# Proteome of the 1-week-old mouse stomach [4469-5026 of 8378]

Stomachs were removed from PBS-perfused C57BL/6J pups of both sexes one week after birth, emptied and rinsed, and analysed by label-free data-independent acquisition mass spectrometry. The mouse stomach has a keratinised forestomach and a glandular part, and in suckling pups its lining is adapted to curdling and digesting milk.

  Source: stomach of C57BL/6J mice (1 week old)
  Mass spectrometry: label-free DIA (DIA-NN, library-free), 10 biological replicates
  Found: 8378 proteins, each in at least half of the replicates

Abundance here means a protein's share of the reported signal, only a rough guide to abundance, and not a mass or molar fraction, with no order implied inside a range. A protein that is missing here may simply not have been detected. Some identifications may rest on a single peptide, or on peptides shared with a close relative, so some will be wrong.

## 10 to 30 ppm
  Angio-associated migratory protein (Aamp)
  Mitochondrial potassium channel ATP-binding subunit (Abcb8)
  Multidrug resistance-associated protein 1 (Abcc1)
  ATP-binding cassette sub-family C member 3 (Abcc3)
  Broad substrate specificity ATP-binding cassette transporter ABCG2 (Abcg2)
  Acyl-Coenzyme A dehydrogenase family, member 12 (Acad12)
  Acyl-CoA-binding domain-containing protein 5 (Acbd5)
  Angiotensin-converting enzyme (Ace)
  Angiotensin-converting enzyme 2 (Ace2)
  Tartrate-resistant acid phosphatase type 5 (Acp5)
  Long-chain-fatty-acid--CoA ligase 4 (Acsl4)
  ADAMTS-like protein 4 (Adamtsl4)
  Adhesion G protein-coupled receptor A2 (Adgra2)
  Adhesion G protein-coupled receptor L2 (Adgrl2)
  Mitochondrial inner membrane m-AAA protease component AFG3L1 (Afg3l1)
  Protein argonaute-1 (Ago1)
  1-acyl-sn-glycerol-3-phosphate acyltransferase delta (Agpat4)
  A-kinase anchor protein 5 (Akap5)
  Aldo-keto reductase a (Akr1c12)
  Dol-P-Glc:Glc(2)Man(9)GlcNAc(2)-PP-Dol alpha-1,2-glucosyltransferase (Alg10b)
  Alpha-1,2-mannosyltransferase ALG9 (Alg9)
  Arachidonate 12-lipoxygenase, 12R-type (Alox12b)
  Arachidonate 5-lipoxygenase-activating protein (Alox5ap)
  Alpha-methylacyl-CoA racemase (Amacr)
  N-acetylglucosamine-6-phosphate deacetylase (Amdhd2)
  AMP deaminase 3 (Ampd3)
  Anaphase-promoting complex subunit 5 (Anapc5)
  Anaphase-promoting complex subunit 7 (Anapc7)
  Ankyrin repeat domain-containing protein 13A (Ankrd13a)
  Anthrax toxin receptor 2 (Antxr2)
  AP-1 complex subunit gamma-like 2 (Ap1g2)
  Amyloid beta precursor like protein 2 (Aplp2)
  Rho GTPase-activating protein 35 (Arhgap35)
  Rho guanine nucleotide exchange factor 17 (Arhgef17)
  Rho guanine nucleotide exchange factor 6 (Arhgef6)
  E3 ubiquitin-protein ligase ARIH2 (Arih2)
  Armadillo repeat-containing X-linked protein 3 (Armcx3)
  Arylsulfatase A (Arsa)
  Ecto-ADP-ribosyltransferase 3 (Art3)
  Activating signal cointegrator 1 complex subunit 3 (Ascc3)
  Set1/Ash2 histone methyltransferase complex subunit ASH2 (Ash2l)
  Plasma membrane calcium-transporting ATPase 2 (Atp2b2)
  Renin receptor (Atp6ap2)
  Phospholipid-transporting ATPase IA (Atp8a1)
  Phospholipid-transporting ATPase IC (Atp8b1)
  N-acetyllactosaminide beta-1,3-N-acetylglucosaminyltransferase 3 (B3gnt3)
  BAG family molecular chaperone regulator 5 (Bag5)
  BCAS3 microtubule associated cell migration factor (Bcas3)
  Apoptosis regulator Bcl-2 (Bcl2)
  Bcl-2-like protein 1 (Bcl2l1)
  Apoptosis facilitator Bcl-2-like protein 14 (Bcl2l14)
  Mitochondrial chaperone BCS1 (Bcs1l)
  BICD family-like cargo adapter 2 (Bicdl2)
  BH3-interacting domain death agonist (Bid)
  BCL2/adenovirus E1B 19 kDa protein-interacting protein 2 (Bnip2)
  Ribosome biogenesis protein BOP1 (Bop1)
  BPI fold-containing family C protein (Bpifc)
  Biotinidase (Btd)
  Bystin (Bysl)
  Carbonic anhydrase 5B, mitochondrial (Ca5b)
  Soluble calcium-activated nucleotidase 1 (Cant1)
  Calpain-7 (Capn7)
  Caspase recruitment domain-containing protein 19 (Card19)
  E3 ubiquitin-protein ligase CBL (Cbl)
  Coiled-coil domain-containing protein 102A (Ccdc102a)
  Coiled-coil domain-containing protein 141 (Ccdc141)
  Coiled-coil domain-containing protein 50 (Ccdc50)
  Vacuolar fusion protein CCZ1 homolog (Ccz1)
  Scavenger receptor cysteine-rich type 1 protein M130 (Cd163)
  Complement decay-accelerating factor, GPI-anchored (Cd55)
  Cdc42 effector protein 4 (Cdc42ep4)
  Cdc42 effector protein 5 (Cdc42ep5)
  Cyclin-dependent kinase 2 (Cdk2)
  Cyclin-dependent kinase inhibitor 1B (Cdkn1b)
  Centrosomal protein of 170 kDa protein B (Cep170b)
  Ceramide synthase 5 (Cers5)
  Carboxylic ester hydrolase (Ces2b)
  Chromosome alignment-maintaining phosphoprotein 1 (Champ1)
  DNA helicase (Chd3)
  Chitinase-like protein 3 (Chil3)
  Choline/ethanolamine kinase (Chkb)
  Cholesin (Chlsn)
  Cytosolic iron-sulfur assembly component 2A (Ciao2a)
  Cytosolic iron-sulfur assembly component 2B (Ciao2b)
  CDGSH iron-sulfur domain-containing protein 3, mitochondrial (Cisd3)
  Cyclin-dependent kinases regulatory subunit 1 (Cks1b)
  CLIP-associating protein 2 (Clasp2)
  H(+)/Cl(-) exchange transporter 5 (Clcn5)
  Claudin domain-containing protein 1 (Cldnd1)
  Calmin (Clmn)
  Mitochondrial disaggregase (Clpb)
  Lipid scramblase CLPTM1L (Clptm1l)
  UMP-CMP kinase 2, mitochondrial (Cmpk2)
  CCR4-NOT transcription complex subunit 10 (Cnot10)
  CCR4-NOT transcription complex subunit 6-like (Cnot6l)
  Protein cordon-bleu (Cobl)
  Conserved oligomeric Golgi complex subunit 2 (Cog2)
  Conserved oligomeric Golgi complex subunit 4 (Cog4)
  Conserved oligomeric Golgi complex subunit 8 (Cog8)
  COMM domain-containing protein 5 (Commd5)
  Ubiquinone biosynthesis O-methyltransferase, mitochondrial (Coq3)
  2-methoxy-6-polyprenyl-1,4-benzoquinol methylase, mitochondrial (Coq5)
  Atypical kinase COQ8A, mitochondrial (Coq8a)
  Atypical kinase COQ8B, mitochondrial (Coq8b)
  Cytochrome c oxidase subunit 6A2, mitochondrial (Cox6a2)
  Copine-5 (Cpne5)
  Cellular retinoic acid-binding protein 2 (Crabp2)
  Histone lysine acetyltransferase CREBBP (Crebbp)
  Crystallin beta-gamma domain-containing 1 (Crybg1)
  Casein kinase I isoform gamma-3 (Csnk1g3)
  CBP80/20-dependent translation initiation factor (Ctif)
  RNA polymerase-associated protein CTR9 homolog (Ctr9)
  CTTNBP2 N-terminal-like protein (Cttnbp2nl)
  Cullin-7 (Cul7)
  CWF19-like protein 1 (Cwf19l1)
  Sterol 26-hydroxylase, mitochondrial (Cyp27a1)
  Cytochrome P450 2J5 (Cyp2j5)
  Cytochrome P450 2J6 (Cyp2j6)
  CYFIP-related Rac1 interactor A (Cyria)
  Cytohesin-3 (Cyth3)
  Dysbindin domain-containing protein 2 (Dbndd2)
  L-xylulose reductase (Dcxr)
  Protein DDI1 homolog 1 (Ddi1)
  DDRGK domain-containing protein 1 (Ddrgk1)
  ATP-dependent RNA helicase DDX50 (Ddx50)
  DNA fragmentation factor subunit alpha (Dffa)
  Trans-1,2-dihydrobenzene-1,2-diol dehydrogenase (Dhdh)
  ATP-dependent DNA/RNA helicase DHX36 (Dhx36)
  ATP synthase subunit s, mitochondrial (Dmac2l)
  DmX-like protein 1 (Dmxl1)
  DnaJ homolog subfamily B member 12 (Dnajb12)
  DnaJ homolog subfamily C member 24 (Dnajc24)
  DnaJ homolog subfamily C member 25 (Dnajc25)
  5-hydroxymethyl-dUMP N-hydrolase (Dnph1)
  Protein DOP1B (Dop1b)
  Dipeptidyl peptidase 4 (Dpp4)
  Protein C-mannosyl-transferase DPY19L1 (Dpy19l1)
  Desmocollin-3 (Dsc3)
  Dystonin (Dst)
  Dystrobrevin beta (Dtnb)
  Probable E3 ubiquitin-protein ligase DTX2 (Dtx2)
  Probable rRNA-processing protein EBP2 (Ebna1bp2)
  Endothelin-converting enzyme 1 (Ece1)
  Evolutionarily conserved signaling intermediate in Toll pathway, mitochondrial (Ecsit)
  Enhancer of mRNA-decapping protein 3 (Edc3)
  ER degradation-enhancing alpha-mannosidase-like protein 3 (Edem3)
  Histone-lysine N-methyltransferase EHMT2 (Ehmt2)
  Interferon-induced, double-stranded RNA-activated protein kinase (Eif2ak2)
  Translation initiation factor eIF2B subunit alpha (Eif2b1)
  Translation initiation factor eIF2B subunit beta (Eif2b2)
  Eukaryotic translation initiation factor 2 subunit 3, Y-linked (Eif2s3y)
  EARP and GARP complex-interacting protein 1 (Eipr1)
  Transcription elongation factor 1 homolog (Elof1)
  Very long chain fatty acid elongase 5 (Elovl5)
  Epithelial membrane protein 3 (Emp3)
  Band 4.1-like protein 5 (Epb41l5)
  Ergosterol biosynthetic protein 28 homolog (Erg28)
  Endoplasmic reticulum-Golgi intermediate compartment protein 2 (Ergic2)
  Endoplasmic reticulum lectin 1 (Erlec1)
  Endothelial cell-selective adhesion molecule (Esam)
  Epithelial splicing regulatory protein 2 (Esrp2)
  Ena/VASP-like protein (Evl)
  Exosome complex component RRP46 (Exosc5)
  Fatty acid desaturase 3 (Fads3)
  Constitutive coactivator of PPAR-gamma-like protein 2 (Fam120c)
  Protein FAM83H (Fam83h)
  F-box only protein 3 (Fbxo3)
  Fibroblast growth factor receptor 2 (Fgfr2)
  FHF complex subunit HOOK interacting protein 2A (Fhip2a)
  FH1/FH2 domain-containing protein 1 (Fhod1)
  Formin-like protein 3 (Fmnl3)
  Formin-binding protein 4 (Fnbp4)
  Fibronectin type III domain-containing 1 (Fndc1)
  Fibronectin type-III domain-containing protein 3A (Fndc3a)
  Forkhead box protein P1 (Foxp1)
  FRAS1-related extracellular matrix protein 1 (Frem1)
  Formimidoyltransferase-cyclodeaminase (Ftcd)
  pre-rRNA 2'-O-ribose RNA methyltransferase FTSJ3 (Ftsj3)
  Frataxin, mitochondrial (Fxn)
  FXYD domain-containing ion transport regulator 3 (Fxyd3)
  Tyrosine-protein kinase Fyn (Fyn)
  UAP56-interacting factor (Fyttd1)
  Frizzled-1 (Fzd1)
  Gamma-aminobutyric acid receptor-associated protein-like 1 (Gabarapl1)
  Galactocerebrosidase (Galc)
  Galactose-1-phosphate uridylyltransferase (Galt)
  Grancalcin (Gca)
  Guided entry of tail-anchored proteins factor 1 (Get1)
  FAD-linked sulfhydryl oxidase ALR (Gfer)
  ADP-ribosylation factor-binding protein GGA2 (Gga2)
  Gamma-glutamylcyclotransferase (Ggct)
  Vitamin K-dependent gamma-carboxylase (Ggcx)
  GRB10-interacting GYF protein 2 (Gigyf2)
  PDZ domain-containing protein GIPC2 (Gipc2)
  Predicted gene, 56451 (Gm56451)
  Bifunctional UDP-N-acetylglucosamine 2-epimerase/N-acetylmannosamine kinase (Gne)
  Growth factor receptor-bound protein 10 (Grb10)
  Glutamate receptor ionotropic, NMDA 3A (Grin3a)
  G-rich sequence factor 1 (Grsf1)
  Glutathione S-transferase Mu 3 (Gstm3)
  General transcription factor IIE subunit 2 (Gtf2e2)
  General transcription factor IIF subunit 1 (Gtf2f1)
  General transcription factor 3C polypeptide 2 (Gtf3c2)
  General transcription factor IIIC, polypeptide 3 (Gtf3c3)
  General transcription factor 3C polypeptide 5 (Gtf3c5)
  H-2 class I histocompatibility antigen, K-B alpha chain (H2-K1)
  HCLS1-associated protein X-1 (Hax1)
  HEAT repeat-containing protein 3 (Heatr3)
  Heme-binding protein 2 (Hebp2)
  E3 ubiquitin-protein ligase HECTD3 (Hectd3)
  Homeodomain-interacting protein kinase 3 (Hipk3)
  High mobility group protein HMGI-C (Hmga2)
  3-hydroxy-3-methylglutaryl-coenzyme A reductase (Hmgcr)
  17-beta-hydroxysteroid dehydrogenase 13 (Hsd17b13)
  3-keto-steroid reductase/17-beta-hydroxysteroid dehydrogenase 7 (Hsd17b7)
  Heat shock 70 kDa protein 12A (Hspa12a)
  Hydroxylysine kinase (Hykk)
  Iron-sulfur cluster assembly factor IBA57, mitochondrial (Iba57)
  Intercellular adhesion molecule 1 (Icam1)
  Intraflagellar transport protein 22 homolog (Ift22)
  Insulin-like growth factor 1 receptor (Igf1r)
  Immunoglobulin heavy constant alpha (Igha)
  Immunoglobulin superfamily member 3 (Igsf3)
  U3 small nucleolar ribonucleoprotein protein IMP3 (Imp3)
  Inhibitor of carbonic anhydrase (Inhca)
  Inositol polyphosphate-4-phosphatase type I A (Inpp4a)
  Integrator complex subunit 11 (Ints11)
  Integrator complex subunit 13 (IntS13)
  IQ motif and SEC7 domain-containing protein 1 (Iqsec1)
  Inositol 1,4,5-triphosphate receptor associated 1 (Irag1)
  Immunity-related GTPase family M protein 1 (Irgm1)
  Iron-sulfur cluster assembly 2 homolog, mitochondrial (Isca2)
  Intersectin-2 (Itsn2)
  Influenza virus NS1A-binding protein homolog (Ivns1abp)
  Tyrosine-protein kinase JAK1 (Jak1)
  Bifunctional arginine demethylase and lysyl-hydroxylase JMJD6 (Jmjd6)
  A-type voltage-gated potassium channel KCND1 (Kcnd1)
  Potassium channel tetramerisation domain-containing 12b (Kctd12b)
  Uncharacterized protein KIAA1671 (Kiaa1671)
  Kinesin-like protein KIF21A (Kif21a)
  Keratin, type I cytoskeletal 16 (Krt16)
  Keratin, type II cytoskeletal 79 (Krt79)
  Serine beta-lactamase-like protein LACTB, mitochondrial (Lactb)
  Laminin subunit alpha-1 (Lama1)
  Ribosomal biogenesis protein LAS1L (Las1l)
  Probable D-lactate dehydrogenase, mitochondrial (Ldhd)
  Inner nuclear membrane protein Man1 (Lemd3)
  Lipoyl synthase, mitochondrial (Lias)
  Lipopolysaccharide-induced tumor necrosis factor-alpha factor homolog (Litaf)
  Protein-lysine 6-oxidase (Lox)
  Lysyl oxidase homolog 1 (Loxl1)
  Acyl-CoA:lysophosphatidylglycerol acyltransferase 1 (Lpgat1)
  Lipoprotein lipase (Lpl)
  U6 snRNA-associated Sm-like protein LSm1 (Lsm1)
  Protein LSM12 (Lsm12)
  Lysophospholipase-like protein 1 (Lyplal1)
  MAGE family member E2 (Magee2)
  Microtubule-associated protein 1 light chain 3 alpha (Map1lc3a)
  Mitogen-activated protein kinase kinase kinase kinase 5 (Map4k5)
  Membrane-bound glycerophospholipid O-acyltransferase 2 (Mboat2)
  Methylmalonyl-CoA epimerase, mitochondrial (Mcee)
  Mast cell protease 2 (Mcpt2)
  Mast cell protease 4 (Mcpt4)
  Mediator of DNA damage checkpoint protein 1 (Mdc1)
  Chromatin modification-related protein MEAF6 (Meaf6)
  N(6)-adenosine-methyltransferase catalytic subunit METTL3 (Mettl3)
  [F-actin]-monooxygenase MICAL3 (Mical3)
  Calcium uptake protein 1, mitochondrial (Micu1)
  Calcium uptake protein 2, mitochondrial (Micu2)
  Mitotic interactor and substrate of PLK1 (Misp)
  Melanophilin (Mlph)
  Methylmalonic aciduria type A homolog, mitochondrial (Mmaa)
  Corrinoid adenosyltransferase MMAB (Mmab)
  MORN repeat-containing 1 (Morn1)
  MAGUK p55 subfamily member 7 (Mpp7)
  Large ribosomal subunit protein uL1m (Mrpl1)
  Large ribosomal subunit protein uL10m (Mrpl10)
  Large ribosomal subunit protein bL34m (Mrpl34)
  Large ribosomal subunit protein mL48 (Mrpl48)
  Large ribosomal subunit protein mL55 (Mrpl55)
  Small ribosomal subunit protein uS17m (Mrps17)
  Small ribosomal subunit protein mS40 (Mrps18b)
  Small ribosomal subunit protein uS2m (Mrps2)
  NADH-ubiquinone oxidoreductase chain 2 (mt-Nd2)
  Phosphatidylinositol-3,5-bisphosphate 3-phosphatase MTMR3 (Mtmr3)
  Mucin 5, subtypes A and C, tracheobronchial/gastric (Muc5ac)
  Unconventional myosin-Vb (Myo5b)
  Unconventional myosin-IXb (Myo9b)
  N-alpha-acetyltransferase 20 (Naa20)
  N-alpha-acetyltransferase 35, NatC auxiliary subunit (Naa35)
  Neural cell adhesion molecule 2 (Ncam2)
  Non-SMC condensin I complex, subunit G (Ncapg)
  Nuclear cap-binding protein subunit 3 (Ncbp3)
  Nuclear distribution protein nudE homolog 1 (Nde1)
  NADH dehydrogenase [ubiquinone] 1 alpha subcomplex assembly factor 3 (Ndufaf3)
  Protein arginine methyltransferase NDUFAF7, mitochondrial (Ndufaf7)
  Nectin-4 (Nectin4)
  Negative elongation factor A (Nelfa)
  Nuclear factor NF-kappa-B p100 subunit (Nfkb2)
  Nuclear transcription factor Y subunit beta (Nfyb)
  Na(+)/H(+) exchange regulatory cofactor NHE-RF2 (Nherf2)
  MKI67 FHA domain-interacting nucleolar phosphoprotein (Nifk)
  60S ribosome subunit biogenesis protein NIP7 homolog (Nip7)
  Nucleolar complex protein 3 homolog (Noc3l)
  Polynucleotide 5'-hydroxyl-kinase NOL9 (Nol9)
  H/ACA ribonucleoprotein complex subunit 3 (Nop10)
  Cancer-related nucleoside-triphosphatase homolog (Ntpcr)
  FMR1-interacting protein NUFIP2 (Nufip2)
  Nucleoporin Nup43 (Nup43)
  Obscurin-like protein 1 (Obsl1)
  Inositol polyphosphate 5-phosphatase OCRL (Ocrl)
  2-oxoglutarate and iron-dependent oxygenase domain-containing protein 3 (Ogfod3)
  Olfactomedin-like protein 3 (Olfml3)
  Protein OS-9 (Os9)
  Esterase OVCA2 (Ovca2)
  Oxidation resistance protein 1 (Oxr1)
  RNA polymerase II-associated factor 1 homolog (Paf1)
  Serine/threonine-protein kinase PAK 1 (Pak1)
  p21-activated protein kinase-interacting protein 1 (Pak1ip1)
  Serine/threonine-protein kinase PAK 4 (Pak4)
  Palmdelphin (Palmd)
  4'-phosphopantetheine phosphatase (Pank4)
  Presenilin-associated rhomboid-like protein, mitochondrial (Parl)
  Protein mono-ADP-ribosyltransferase PARP12 (Parp12)
  Protein mono-ADP-ribosyltransferase PARP9 (Parp9)
  Paired box protein Pax-7 (Pax7)
  Lymphokine-activated killer T-cell-originated protein kinase (Pbk)
  Poly(rC)-binding protein 3 (Pcbp3)
  Dual specificity calcium/calmodulin-dependent 3',5'-cyclic nucleotide phosphodiesterase 1B (Pde1b)
  cGMP-inhibited 3',5'-cyclic phosphodiesterase 3A (Pde3a)
  Peroxisomal biogenesis factor 39 (Pex39)
  Phosphorylated adapter RNA export protein (Phax)
  Pleckstrin homology-like domain family B member 1 (Phldb1)
  Pleckstrin homology-like domain family B member 2 (Phldb2)
  Phytanoyl-CoA dioxygenase, peroxisomal (Phyh)
  Phosphatidylinositol 4-kinase alpha (Pi4ka)
  GPI-anchor transamidase component PIGT (Pigt)
  Phosphoinositide 3-kinase regulatory subunit 4 (Pik3r4)
  Peroxisomal sarcosine oxidase (Pipox)
  Pirin (Pir)
  Pituitary homeobox 1 (Pitx1)
  Lysosomal phospholipase A and acyltransferase (Pla2g15)
  Cytosolic phospholipase A2 beta (Pla2g4b)
  1-phosphatidylinositol 4,5-bisphosphate phosphodiesterase gamma-2 (Plcg2)
  5'-3' exonuclease PLD4 (Pld4)
  Pleckstrin homology domain-containing family F member 2 (Plekhf2)
  Pleckstrin homology domain-containing family H member 2 (Plekhh2)
  Phospholipid scramblase 1 (Plscr1)
  Plexin-A1 (Plxna1)
  Polyamine-modulated factor 1-binding protein 1 (Pmfbp1)
  Arginine/serine-rich protein PNISR (Pnisr)
  Pogo transposable element with ZNF domain (Pogz)
  DNA polymerase alpha subunit B (Pola2)
  DNA polymerase epsilon subunit 3 (Pole3)
  DNA-directed RNA polymerase II subunit RPB11 (Polr2j)
  DNA-directed RNA polymerases I, II, and III subunit RPABC5 (Polr2l)
  Protein phosphatase 1H (Ppm1h)
  Serine/threonine-protein phosphatase 1 regulatory subunit 10 (Ppp1r10)
  E3 ubiquitin-protein ligase PPP1R11 (Ppp1r11)
  Apoptosis-stimulating of p53 protein 1 (Ppp1r13b)
  Protein phosphatase 1 regulatory subunit 21 (Ppp1r21)
  Nuclear inhibitor of protein phosphatase 1 (Ppp1r8)
  Serine/threonine-protein phosphatase 2A 55 kDa regulatory subunit B delta isoform (Ppp2r2d)
  Serine/threonine-protein phosphatase 4 regulatory subunit 2 (Ppp4r2)
  Peptidylprolyl isomerase domain and WD repeat-containing protein 1 (Ppwd1)
  5'-AMP-activated protein kinase catalytic subunit alpha-2 (Prkaa2)
  Prion-like protein doppel (Prnd)
  Proline dehydrogenase 1, mitochondrial (Prodh)
  Pre-mRNA-processing factor 39 (Prpf39)
  Protein PRRC2A (Prrc2a)
  PH and SEC7 domain-containing protein 3 (Psd3)
  Protein-tyrosine kinase 2-beta (Ptk2b)
  Pleiotrophin (Ptn)
  Protein tyrosine phosphatase type IVA 2 (Ptp4a2)
  Tyrosine-protein phosphatase non-receptor type 2 (Ptpn2)
  Receptor-type tyrosine-protein phosphatase C (Ptprc)
  Receptor-type tyrosine-protein phosphatase delta (Ptprd)
  Pumilio homolog 3 (Pum3)
  Pseudouridylate synthase 1 homolog (Pus1)
  Periodic tryptophan protein 1 homolog (Pwp1)
  Peroxisomal membrane protein 4 (Pxmp4)
  Pyrroline-5-carboxylate reductase 1, mitochondrial (Pycr1)
  Uncharacterized protein C6orf132 homolog (Q91Z58)
  UPF0449 protein C19orf25 homolog (Q9D7E4)
  Rab11 family-interacting protein 1 (Rab11fip1)
  Rab11 family-interacting protein 5 (Rab11fip5)
  Ras-related protein Rab-6B (Rab6b)
  Rab GTPase-activating protein 1-like (Rabgap1l)
  Geranylgeranyl transferase type-2 subunit beta (Rabggtb)
  RAF proto-oncogene serine/threonine-protein kinase (Raf1)
  RalA-binding protein 1 (Ralbp1)
  Rap1 GTPase-activating protein 1 (Rap1gap)
  Ras-related protein Rap-2a (Rap2a)
  Ras-interacting protein 1 (Rasip1)
  Ras association domain-containing protein 2 (Rassf2)
  RNA-binding motif protein 6 (Rbm6)
  RNA-binding motif, single-stranded-interacting protein 3 (Rbms3)
  Recombining binding protein suppressor of hairless (Rbpj)
  Retinol dehydrogenase 10 (Rdh10)
  RAB11-binding protein RELCH (Relch)
  Reticulophagy regulator 3 (Retreg3)
  Replication factor C subunit 1 (Rfc1)
  Replication factor C subunit 3 (Rfc3)
  Regulating synaptic membrane exocytosis protein 2 (Rims2)
  Ribonuclease H2 subunit A (Rnaseh2a)
  Ribonuclease H2 subunit B (Rnaseh2b)
  E3 ubiquitin-protein ligase RNF114 (Rnf114)
  E3 ubiquitin-protein ligase RNF123 (Rnf123)
  E3 ubiquitin-protein ligase RNF126 (Rnf126)
  E3 ubiquitin-protein ligase RNF181 (Rnf181)
  Ribosomal protein S6 kinase alpha-5 (Rps6ka5)
  SAP30-binding protein (Sap30bp)
  Myotubularin-related protein 5 (Sbf1)
  Sec1 family domain-containing protein 2 (Scfd2)
  Secernin-3 (Scrn3)
  45 kDa calcium-binding protein (Sdf4)
  Protein transport protein Sec61 subunit gamma (Sec61g)
  Selenoprotein K (Selenok)
  Semaphorin-4B (Sema4b)
  Serine incorporator 5 (Serinc5)
  Serpin A9 (Serpina9)
  Heparin cofactor 2 (Serpind1)
  SEC14 domain and spectrin repeat-containing protein 1 (Sestd1)
  Vesicle transport protein SFT2B (Sft2d2)
  Sideroflexin-2 (Sfxn2)
  Epsilon-sarcoglycan (Sgce)
  SH3 domain-binding glutamic acid-rich protein (Sh3bgr)
  SH3 domain-containing kinase-binding protein 1 (Sh3kbp1)
  Sialoadhesin (Siglec1)
  Serine/threonine-protein kinase SIK3 (Sik3)
  Natural resistance-associated macrophage protein 2 (Slc11a2)
  Monocarboxylate transporter 2 (Slc16a7)
  Solute carrier family 26 member 9 (Slc26a9)
  Solute carrier family 2, facilitated glucose transporter member 1 (Slc2a1)
  Solute carrier family 2, facilitated glucose transporter member 3 (Slc2a3)
  Sodium-dependent phosphate transport protein 2B (Slc34a2)
  Solute carrier family 35 member B1 (Slc35b1)
  Electrogenic sodium bicarbonate cotransporter 1 (Slc4a4)
  Sodium/glucose cotransporter 1 (Slc5a1)
  Sodium/iodide cotransporter (Slc5a5)
  Solute carrier family 22 member 18 (Slc67a1)
  High affinity cationic amino acid transporter 1 (Slc7a1)
  Solute carrier organic anion transporter family member 2A1 (Slco2a1)
  Mothers against decapentaplegic homolog 1 (Smad1)
  Cyclic GMP-AMP phosphodiesterase SMPDL3A (Smpdl3a)
  SNARE-associated protein Snapin (Snapin)
  Sorting nexin-33 (Snx33)
  Sterol O-acyltransferase 1 (Soat1)
  VPS10 domain-containing receptor SorCS2 (Sorcs2)
  Transcription factor Sp1 (Sp1)
  Spartin (Spart)
  Spastin (Spast)
  SPATS2-like protein (Spats2l)
  Cytospin-A (Specc1l)
  Maspardin (Spg21)
  Kunitz-type protease inhibitor 1 (Spint1)
  SPRY domain-containing protein 7 (Spryd7)
  Squalene monooxygenase (Sqle)
  Signal recognition particle 19 kDa protein (Srp19)
  SRSF protein kinase 2 (Srpk2)
  Somatostatin (Sst)
  STAM-binding protein (Stambp)
  Protein stum homolog (Stum)
  Syntaxin-18 (Stx18)
  Extracellular sulfatase Sulf-1 (Sulf1)
  ATP-dependent RNA helicase SUPV3L1, mitochondrial (Supv3l1)
  Synaptotagmin-like protein 4 (Sytl4)
  Trace amine-associated receptor 5 (Taar5)
  Protachykinin-1 (Tac1)
  Transforming acidic coiled-coil-containing protein 2 (Tacc2)
  Transcription initiation factor TFIID subunit 9 (Taf9)
  Transgelin-3 (Tagln3)
  Protein TANC1 (Tanc1)
  Threonine--tRNA ligase, mitochondrial (Tars2)
  Deoxyribonuclease TATDN1 (Tatdn1)
  TBC1 domain family member 10A (Tbc1d10a)
  Tubulin-specific chaperone E (Tbce)
  TATA-box-binding protein (Tbp)
  Transcription factor 12 (Tcf12)
  Alpha-globin transcription factor CP2 (Tfcp2)
  THAP domain-containing protein 11 (Thap11)
  Thrombospondin-1 (Thbs1)
  Mitochondrial import inner membrane translocase subunit Tim29 (Timm29)
  Tight junction protein ZO-3 (Tjp3)
  Transducin-like enhancer protein 1 (Tle1)
  Protein lifeguard 3 (Tmbim1)
  Transmembrane protein 19 (Tmem19)
  Transmembrane protein 201 (Tmem201)
  Transmembrane protein 245 (Tmem245)
  Transmembrane protein 41B (Tmem41b)
  Transmembrane protein 51 (Tmem51)
  Mechanosensitive cation channel TMEM63A (Tmem63a)
  TATA element modulatory factor (Tmf1)
  Target of EGR1 protein 1 (Toe1)
  DNA topoisomerase 3-beta-1 (Top3b)
  Apoptosis-stimulating of p53 protein 2 (Tp53bp2)
  Tumor protein p63-regulated gene 1 protein (Tprg1)
  Tumor necrosis factor receptor type 1-associated DEATH domain protein (Tradd)
  TRAF-type zinc finger domain-containing protein 1 (Trafd1)
  Trafficking protein particle complex 8 (Trappc8)
  Tripartite motif-containing protein 2 (Trim2)
  Tripartite motif-containing protein 3 (Trim3)
  tRNA methyltransferase 10 homolog C (Trmt10c)
  Transformation/transcription domain-associated protein (Trrap)
  tRNA-splicing endonuclease subunit Sen34 (Tsen34)
  Tetraspanin-14 (Tspan14)
  Tetraspanin-2 (Tspan2)
  Tetratricopeptide repeat protein 23-like (Ttc23l)
  Tuftelin (Tuft1)
  Golgi apparatus membrane protein TVP23 homolog B (Tvp23b)
  Thioredoxin, mitochondrial (Txn2)
  Ubiquitin-conjugating enzyme E2 D1 (Ube2d1)
  Ubiquitin-conjugating enzyme E2 G1 (Ube2g1)
  E3 ubiquitin-protein ligase UBR1 (Ubr1)
  UBX domain-containing protein 4 (Ubxn4)
  UBX domain-containing protein 6 (Ubxn6)
  Uridine-cytidine kinase 1 (Uck1)
  Regulator of nonsense transcripts 2 (Upf2)
  Ubiquinol-cytochrome c reductase complex assembly factor 1 (Uqcc1)
  Ubiquitin carboxyl-terminal hydrolase 19 (Usp19)
  U3 small nucleolar RNA-associated protein 15 homolog (Utp15)
  U3 small nucleolar RNA-associated protein 4 homolog (Utp4)
  Protein VAC14 homolog (Vac14)
  Deubiquitinating protein VCPIP1 (Vcpip1)
  Neurosecretory protein VGF (Vgf)
  VIP peptides (Vip)
  Vacuolar protein sorting-associated protein 11 homolog (Vps11)
  Vacuolar protein sorting-associated protein 51 homolog (Vps51)
  Vitronectin (Vtn)
  von Willebrand factor (Vwf)
  WASH complex subunit 3 (Washc3)
  WASH complex subunit 5 (Washc5)
  WD repeat and FYVE domain-containing protein 1 (Wdfy1)
  WD repeat-containing protein 3 (Wdr3)
  WD repeat-containing protein 48 (Wdr48)
  tRNA (34-2'-O)-methyltransferase regulator WDR6 (Wdr6)
  WD repeat-containing protein 7 (Wdr7)
  WD repeat-containing protein 91 (Wdr91)
  WAS/WASL-interacting protein family member 2 (Wipf2)
  WD repeat domain phosphoinositide-interacting protein 2 (Wipi2)
  ATPase WRNIP1 (Wrnip1)
  Pre-mRNA-splicing regulator WTAP (Wtap)
  5'-3' exoribonuclease 1 (Xrn1)
  YTH domain-containing protein 1 (Ythdc1)
  YTH domain-containing family protein 1 (Ythdf1)
  Zinc finger and BTB domain-containing protein 7A (Zbtb7a)
  Zinc finger CCCH domain-containing protein 11A (Zc3h11a)
  Zinc finger CCCH domain-containing protein 13 (Zc3h13)
  Zinc finger CCCH domain-containing protein 14 (Zc3h14)
  Zinc finger CCCH domain-containing protein 4 (Zc3h4)
  Zinc finger CCCH type-containing 7B (Zc3h7b)
  Zinc finger C3HC-type protein 1 (Zc3hc1)
  Palmitoyltransferase ZDHHC13 (Zdhhc13)
  Palmitoyltransferase ZDHHC20 (Zdhhc20)
  Palmitoyltransferase ZDHHC5 (Zdhhc5)
  Zinc finger, MYND-type-containing 8 (Zmynd8)
  Zinc finger protein 22 (Znf22)
  Outer kinetochore KNL1 complex subunit ZWINT (Zwint)